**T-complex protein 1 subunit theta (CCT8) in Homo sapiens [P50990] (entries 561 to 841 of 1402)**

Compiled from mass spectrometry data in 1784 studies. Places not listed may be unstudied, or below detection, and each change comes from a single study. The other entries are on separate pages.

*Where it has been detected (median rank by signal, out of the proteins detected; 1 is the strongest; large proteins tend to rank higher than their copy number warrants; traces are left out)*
- BE(2)-C cells: #240 of 5400 (2 studies, 210 to 260)
- NCI-H660 cells: #310 of 9500 (1 study)
- OSU-CLL cells: #94 of 840 (1 study)
- skin mast cells: #180 of 2900 (1 study)
- Ishikawa cells: #240 of 5400 (2 studies, 220 to 270)
- HFE145 cells: #160 of 2400 (1 study)
- H460 cells: #230 of 4800 (2 studies, 63 to 390)
- patient-derived glioblastoma cells: #210 of 4100 (1 study)
- Capan-2 cells: #160 of 2400 (3 studies, 160 to 210)
- Huh-7 Lunet cells: #170 of 2700 (1 study)
- SEM cells: #300 of 8100 (1 study)
- RH36 cells: #220 of 4300 (1 study)
- coronary artery smooth muscle cells: #200 of 3600 (2 studies, 190 to 210)
- intrahepatic cholangiocarcinoma cell lines: #170 of 2700 (1 study)
- CFPAC-1 cells: #160 of 2200 (2 studies, 130 to 180)
- CD34+ bone marrow cells: #220 of 4100 (1 study)
- BxPC-3 cells: #180 of 2800 (4 studies, 90 to 190)
- jejunal enteroids: #280 of 6700 (1 study)
- macrophages: #210 of 3600 (2 studies, 87 to 330)
- OE33 cells: #230 of 4600 (2 studies, 140 to 320)
- EA.hy926 cells: #310 of 7900 (2 studies, 260 to 360)
- HaCaT cells: #170 of 2300 (10 studies, middle half 140 to 240)
- pancreatic islets: #240 of 4700 (3 studies, 180 to 290)
- 3D bone model: #200 of 3300 (1 study)
- craniopharyngioma: #210 of 3600 (1 study)
- lung tumor: #240 of 4700 (5 studies, 190 to 510)
- breast tumor: #200 of 3200 (9 studies, middle half 130 to 260)
- ventricular zone: #180 of 2600 (1 study)
- myospheres: #170 of 2500 (1 study)
- colon organoids: #200 of 3300 (3 studies, 150 to 220)
- melanoma: #300 of 7300 (3 studies, 68 to 690)
- kidney tubulointerstitium: #290 of 6800 (1 study)
- endothelial cells: #180 of 2700 (2 studies, 110 to 250)
- H441 cells: #310 of 7600 (3 studies, 55 to 550)
- iPSC-derived microglia: #250 of 4800 (4 studies, 120 to 520)
- endometrial stromal cells: #130 of 1300 (1 study)
- dorsolateral prefrontal cortex: #190 of 2800 (1 study)
- SK-BR-3 cells: #270 of 5600 (3 studies, 130 to 350)
- HCT-15 cells: #280 of 5900 (2 studies, 66 to 500)
- blastocyst: #280 of 5800 (1 study)
- granulosa cells: #230 of 4000 (4 studies, 180 to 300)
- B cells: #200 of 2900 (3 studies, 130 to 290)
- IMR-32 cells: #210 of 3200 (1 study)
- glioblastoma: #220 of 3400 (8 studies, middle half 140 to 280)
- peripheral blood AML blasts: #280 of 5500 (1 study)
- BEAS-2B cells: #190 of 2500 (3 studies, 110 to 200)
- hTERT-BJ-5ta fibroblasts: #180 of 2300 (1 study)
- LX-2 cells: #320 of 7300 (2 studies, 320 to 330)
- aortic smooth muscle cells: #280 of 5300 (1 study)
- bone marrow mesenchymal stromal cells: #260 of 4800 (2 studies, 220 to 310)
- pheochromocytoma cells: #230 of 3600 (1 study)
- exocrine pancreas: #290 of 5800 (2 studies)
- SK-MEL-239 cells: #260 of 4700 (1 study)
- skeletal muscle myotubes: #230 of 3400 (2 studies, 200 to 260)
- Huh7 xenograft tumor (Homo sapiens with Mus musculus): #260 of 4400 (1 study)
- lung microvascular endothelial cells: #260 of 4600 (1 study)
- kidney tubules: #280 of 5000 (1 study)
- maternal-fetal contact region: #140 of 1200 (1 study)
- adipocytes: #240 of 3700 (2 studies, 200 to 290)
- metastatic tumor: #180 of 2100 (1 study)
- neuroblastoma cells: #160 of 1600 (3 studies, 47 to 180)
- platelets: #220 of 3100 (7 studies, 110 to 340)
- hepatic stellate cells: #320 of 6400 (1 study)
- dermal fibroblasts: #290 of 5300 (10 studies, middle half 160 to 450)
- OMM2.3 cells: #230 of 3300 (1 study)
- colon goblet cells: #330 of 6800 (1 study)
- SCC61 cells: #230 of 3300 (1 study)
- endothelial colony forming cells: #370 of 8300 (1 study)
- adipose tissue mast cells: #220 of 3000 (1 study)
- HCA2 fibroblasts: #180 of 2000 (1 study)
- thrombus: #170 of 1800 (2 studies, 160 to 190)
- cardiac organoids: #300 of 5200 (2 studies, 280 to 320)
- UPMM3 cells: #230 of 3200 (1 study)
- ascending colon: #200 of 2300 (1 study)
- skin organoid epidermis: #350 of 7100 (1 study)
- pancreatic tumor: #300 of 5100 (4 studies, 260 to 370)
- cardiac fibroblasts: #230 of 3200 (2 studies, 160 to 300)
- CHP-212 cells: #180 of 1900 (1 study)
- intestinal organoid monolayers (Homo sapiens with microbial community): #330 of 6300 (1 study)
- SNU-475 cells: #130 of 1000 (1 study)
- SK-HEP-1 cells: #250 of 3600 (1 study)
- teratoma: #240 of 3400 (1 study)
- pancreas: #250 of 3600 (6 studies, 240 to 520)
- colon: #280 of 4300 (9 studies, middle half 210 to 370)
- lateral ganglionic eminence: #120 of 770 (1 study)
- CD8+ T cells: #200 of 2400 (4 studies, 100 to 280)
- AML blasts: #320 of 5800 (2 studies, 300 to 340)
- glioblastoma tumor: #240 of 3100 (1 study)
- iPSC-derived cardioids: #290 of 4600 (1 study)
- medial ganglionic eminence: #120 of 760 (1 study)
- striatum: #120 of 840 (1 study)
- cerebellar white matter: #130 of 890 (1 study)
- PANC-1 and stellate cell co-culture: #200 of 2200 (1 study)
- UPMM2 cells: #240 of 3000 (1 study)
- HFF-1 cells: #300 of 4700 (4 studies, 130 to 380)
- mitral valve: #240 of 3000 (1 study)
- endometrial organoids: #140 of 1100 (1 study)
- dorsal subventricular zone: #120 of 770 (1 study)
- retina: #280 of 4100 (2 studies, 62 to 500)
- paraganglioma: #260 of 3500 (1 study)
- monocyte-derived dendritic cells: #200 of 2100 (1 study)
- hippocampus: #290 of 4100 (4 studies, 160 to 490)
- monocytes: #240 of 2900 (4 studies, 150 to 330)
- microglia: #380 of 7200 (1 study)
- H292 cells: #180 of 1700 (1 study)
- articular chondrocytes: #280 of 4000 (2 studies, 240 to 320)
- AMO-1 cells: #280 of 3900 (2 studies, 98 to 460)
- KGN cells: #290 of 4100 (3 studies, 140 to 300)
- exocrine pancreas parenchyma: #220 of 2500 (1 study)
- stem cell-derived islets: #310 of 4700 (1 study)
- mature monocyte-derived dendritic cells: #280 of 3800 (1 study)
- cerebellum: #280 of 3700 (5 studies, 210 to 440)
- subplate: #130 of 830 (1 study)
- ileum: #280 of 3500 (1 study)
- gastric tumor tissue immune cells: #190 of 1600 (1 study)
- upper respiratory tract swabs (Homo sapiens with Severe acute respiratory syndrome coronavirus 2): #160 of 1200 (1 study)
- thoracic aorta: #380 of 6800 (1 study)
- colon mucosa: #290 of 3700 (4 studies, 190 to 480)
- carotid atherosclerotic plaque: #260 of 3000 (2 studies, 180 to 340)
- mammary xenograft tumor (Homo sapiens with Mus musculus): #420 of 8100 (1 study)
- spinal cord: #140 of 820 (1 study)
- LGG275 astrocytoma cells: #350 of 5300 (1 study)
- entorhinal cortex: #330 of 4800 (1 study)
- HMEC-1 cells: #280 of 3300 (1 study)
- right atrium: #350 of 5200 (2 studies, 300 to 400)
- A549-ACE2 cells (Homo sapiens with Severe acute respiratory syndrome-related coronavirus): #360 of 5700 (1 study)
- SK-OV-3 cells: #280 of 3400 (6 studies, 100 to 650)
- temporal cortex: #340 of 4800 (2 studies, 270 to 410)
- intervertebral disc: #180 of 1400 (1 study)
- monocyte-derived mature dendritic cells: #310 of 3900 (1 study)
- olfactory bulb: #270 of 3000 (2 studies, 260 to 290)
- epithelium overlying fibroblastic foci: #250 of 2500 (1 study)
- cerebral cortex: #340 of 4600 (6 studies, 120 to 760)
- choroid plexus organoids: #400 of 6300 (1 study)
- monocyte-derived mature dendritic cells (Homo sapiens with Human alphaherpesvirus 2): #310 of 3900 (1 study)
- esophagus: #270 of 2800 (6 studies, 100 to 830)
- brain: #310 of 3800 (5 studies, 200 to 470)
- liver microtissues: #180 of 1300 (1 study)
- C3A cells: #300 of 3400 (1 study)
- ocular surface: #200 of 1600 (1 study)
- HSC-6 cells: #300 of 3200 (1 study)
- intermediate monocytes: #340 of 4100 (1 study)
- skeletal muscle organoids: #160 of 920 (1 study)
- bone marrow plasma cells: #370 of 4900 (2 studies, 120 to 620)
- tubulointerstitium: #190 of 1300 (1 study)
- breast: #250 of 2300 (6 studies, 200 to 580)
- blood: #160 of 950 (3 studies, 100 to 170)
- colorectal tumor: #340 of 4000 (5 studies, 150 to 650)
- pancreatic tumor epithelium: #300 of 3200 (1 study)
- SCC-25 cells: #300 of 3300 (1 study)
- bone marrow mesenchymal progenitor cells: #320 of 3500 (1 study)
- adipose-derived stem cells: #300 of 3100 (1 study)
- epidermis of skin equivalent: #320 of 3700 (1 study)
- frontal lobe: #290 of 3000 (1 study)
- iPSC-derived macrophages: #360 of 4500 (4 studies, 160 to 470)
- adrenal gland: #430 of 6300 (3 studies, 310 to 490)
- induced hepatocytes: #410 of 5900 (1 study)
- neutrophils: #300 of 2900 (5 studies, 120 to 450)
- H1944 cells: #280 of 2700 (1 study)
- metastatic pancreatic ductal adenocarcinoma tumor: #460 of 7000 (1 study)
- ReN-derived astrocytes: #270 of 2300 (1 study)
- meningioma: #220 of 1600 (2 studies, 190 to 260)
- transplanted colon organoids: #380 of 4700 (1 study)
- oral squamous cell carcinoma: #380 of 4600 (1 study)
- cardiac microtissue: #320 of 3300 (1 study)
- thyroid gland: #360 of 4000 (3 studies, 300 to 430)
- lung: #320 of 3100 (11 studies, middle half 270 to 400)
- air-liquid interface bronchial epithelial cultures (Homo sapiens with Rhinovirus C): #250 of 1900 (1 study)
- HFF-1 cells (Homo sapiens with Monkeypox virus): #320 of 3000 (1 study)
- nasal mucosa: #280 of 2400 (2 studies, 260 to 310)
- kidney organoids: #360 of 3800 (2 studies, 280 to 430)
- primary hepatocytes: #400 of 4900 (3 studies, 330 to 580)
- substantia nigra: #330 of 3200 (4 studies, 270 to 380)
- EBC-1 cells: #410 of 5000 (2 studies, 250 to 570)
- epidermis: #260 of 2100 (4 studies, 210 to 350)
- cerebellar cortex: #200 of 1100 (2 studies, 120 to 280)
- gastric tumor tissue: #220 of 1500 (1 study)
- 1411H cells: #270 of 2100 (1 study)
- colon submucosa/wall: #320 of 3000 (1 study)
- monocyte-derived mature dendritic cells (Homo sapiens with Human alphaherpesvirus 1): #360 of 3900 (1 study)
- testicular peritubular cells: #300 of 2600 (2 studies, 210 to 390)
- Huh7 cells (Homo sapiens with Zika virus): #250 of 1800 (1 study)
- CD8+ T cell clones: #320 of 2800 (1 study)
- sensorimotor cortex: #340 of 3200 (1 study)
- bone marrow: #370 of 3800 (2 studies, 240 to 500)
- SNU-387 cells: #480 of 6300 (2 studies, 310 to 650)
- chorionic villi: #200 of 1100 (2 studies, 170 to 230)
- synovial fibroblasts: #380 of 4100 (2 studies, 240 to 520)
- carotid artery: #280 of 2200 (1 study)
- iPSC-derived neural stem cells (Homo sapiens with Zika virus): #230 of 1500 (1 study)
- brainstem: #380 of 4000 (1 study)
- iPSC-derived skeletal muscle cells: #210 of 1200 (1 study)
- middle temporal gyrus: #350 of 3200 (1 study)
- Huh7 cells (Homo sapiens with Poliovirus): #260 of 1800 (1 study)
- myotubes: #310 of 2500 (3 studies, 100 to 340)
- H1975 cells: #340 of 3000 (1 study)
- left atrium: #450 of 5300 (1 study)
- BJ fibroblasts: #310 of 2500 (1 study)
- kidney cortex: #350 of 3100 (3 studies, 260 to 430)
- NBL-S cells: #390 of 3900 (1 study)
- iPSC-derived neural stem cells (Homo sapiens with Dengue virus): #240 of 1500 (1 study)
- CA1 region of hippocampus: #460 of 5300 (1 study)
- proximal colon: #250 of 1600 (1 study)
- lens: #190 of 880 (2 studies, 140 to 240)
- placental villi (Homo sapiens with Zika virus): #360 of 3200 (1 study)
- distal colon: #260 of 1600 (1 study)
- skin: #350 of 2900 (13 studies, middle half 300 to 410)
- mature monocyte-derived dendritic cells (Homo sapiens with human herpesvirus 1): #400 of 3800 (1 study)
- HFF cells infected with parasites (Toxoplasma gondii with Homo sapiens): #410 of 4000 (1 study)
- brown adipocytes: #360 of 3100 (1 study)
- decidua: #280 of 1900 (1 study)
- intervertebral disc (Homo sapiens with Mycobacterium tuberculosis): #240 of 1400 (1 study)
- frontal cortex: #390 of 3500 (6 studies, 270 to 640)
- visceral adipose tissue: #310 of 2300 (3 studies, 290 to 390)
- olfactory mucosa: #380 of 3300 (1 study)
- blood neutrophils: #390 of 3500 (10 studies, middle half 210 to 470)
- QH cells: #390 of 3500 (1 study)
- tonsil: #400 of 3600 (2 studies, 330 to 470)
- glomerulus: #280 of 1800 (5 studies, 220 to 480)
- WM989-A6-G3 cells: #110 of 280 (1 study)
- pancreatic stellate cells: #340 of 2600 (2 studies, 43 to 640)
- monocyte-derived macrophages: #390 of 3400 (11 studies, middle half 140 to 670)
- iPSC-derived neural stem cells: #260 of 1500 (1 study)
- occipital cortex: #420 of 3800 (1 study)
- stratum corneum: #400 of 3500 (1 study)
- head and neck squamous cell carcinoma tumor: #650 of 9200 (1 study)
- mature monocyte-derived dendritic cells (Homo sapiens with human herpesvirus 2): #420 of 3800 (1 study)
- terminal ileum: #270 of 1500 (1 study)
- rectal cancer: #430 of 4000 (1 study)
- parietal cortex: #420 of 3700 (1 study)
- breast lobules: #210 of 900 (1 study)
- pancreatic ductal adenocarcinoma xenograft (Homo sapiens with Mus musculus): #370 of 2800 (1 study)
- 3D intestinal model: #230 of 1100 (1 study)
- skull: #450 of 4200 (2 studies, 200 to 700)
- prostate tumor xenograft: #270 of 1500 (1 study)
- cytotrophoblast progenitor cells: #380 of 2900 (1 study)
- placental villi: #400 of 3200 (1 study)
- epidermal keratinocytes: #390 of 2900 (3 studies, 280 to 400)
- alveolar type 2 epithelial cells: #360 of 2600 (1 study)
- CuFi-5 cells: #430 of 3700 (1 study)
- NLF cells: #430 of 3600 (1 study)
- white matter: #320 of 2000 (6 studies, 200 to 590)
- prefrontal cortex: #290 of 1600 (3 studies, 120 to 320)
- lung airway cells: #280 of 1500 (1 study)
- high-grade glioma: #430 of 3500 (2 studies, 340 to 520)
- NUGC-4 cells: #350 of 2300 (1 study)
- diffuse intrinsic pontine glioma cells: #370 of 2600 (1 study)
- MSTO-211H spheroids: #140 of 360 (1 study)
- temporal lobe: #460 of 3800 (1 study)
- amygdala: #310 of 1700 (1 study)
- tumor-associated macrophages: #510 of 4700 (2 studies, 260 to 760)
- anterior lens capsule: #550 of 5500 (1 study)
- differentiated SH-SY5Y cells: #270 of 1300 (1 study)
- perirhinal cortex: #530 of 4900 (1 study)
- gingival crevicular fluid (Homo sapiens with microbial community): #370 of 2500 (1 study)
- uterosacral ligament: #220 of 870 (1 study)
- alveoli: #280 of 1400 (1 study)
- gingival epithelial cells: #260 of 1100 (1 study)
- left atrial appendage: #360 of 2200 (1 study)
- jejunal mucosa: #620 of 6400 (1 study)
- jejunal enterocytes: #600 of 6200 (1 study)
- Huh7 cells (Homo sapiens with Dengue virus): #330 of 1800 (1 study)
- subcutaneous adipose tissue: #430 of 3100 (4 studies, 280 to 650)
- epithelial cells: #420 of 2900 (1 study)
- pancreatic tumor stroma: #340 of 1900 (1 study)
- OMM2.5 cells: #450 of 3400 (1 study)
- left ventricle: #550 of 5000 (5 studies, 430 to 1200)
- myocardium: #420 of 2800 (1 study)
- occipital artery: #510 of 4200 (1 study)
- glomeruli: #320 of 1600 (3 studies, 300 to 320)
- temporal artery: #520 of 4200 (1 study)
- liver: #540 of 4700 (21 studies, middle half 390 to 600)
- nasal secretions: #300 of 1400 (1 study)
- medulla oblongata: #440 of 2900 (1 study)
- ileal surface epithelium: #270 of 1100 (1 study)
- motor cortex: #470 of 3000 (1 study)
- meninges: #450 of 2800 (2 studies, 310 to 590)
- anus: #440 of 2600 (1 study)
- fibroblastic foci: #390 of 2000 (2 studies, 300 to 480)
- 3D intestinal model (Homo sapiens with Entamoeba histolytica): #310 of 1200 (1 study)
- ovary: #530 of 3600 (2 studies, 510 to 540)